Title: APZ42_010976 (NADH dehydrogenase [ubiquinone] 1 alpha subcomplex subunit 8) in Daphnia magna [A0A162TCU9]

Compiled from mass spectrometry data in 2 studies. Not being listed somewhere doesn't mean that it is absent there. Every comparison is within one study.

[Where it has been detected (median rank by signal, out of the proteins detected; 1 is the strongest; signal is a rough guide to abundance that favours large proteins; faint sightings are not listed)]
- whole organism: #810 of 2300 (1 study)
- whole body: #1200 of 4400 (1 study)
- gut: #1500 of 5000 (1 study)